**Library-matched metabolites in cultured environmental isolates of Cladosporium cladosporioides**

Cladosporium cladosporioides is one of the most widespread airborne and leaf-surface moulds. Environmental isolates from the Geneva region and Haute-Savoie were grown in culture and profiled by reversed-phase liquid chromatography and high-resolution tandem mass spectrometry. Compounds were named by matching fragment spectra against reference libraries.

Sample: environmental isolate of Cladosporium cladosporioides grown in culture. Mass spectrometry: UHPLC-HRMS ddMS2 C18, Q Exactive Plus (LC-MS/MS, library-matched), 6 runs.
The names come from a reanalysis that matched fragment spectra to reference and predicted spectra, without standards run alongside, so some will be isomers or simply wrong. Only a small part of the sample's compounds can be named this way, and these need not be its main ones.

metabolite	runs found in
Indole-3-carboxylic acid	3/6
Gly-Tyr	2/6
Phenylalanyl-tryptophan	2/6
Trp-Phe	2/6

Most of the matches are dipeptides, two of them containing tryptophan, alongside indole-3-carboxylic acid, a tryptophan-derived indole. Some dipeptides could come from breakdown of peptone or other protein in the growth medium, not from fungal metabolism.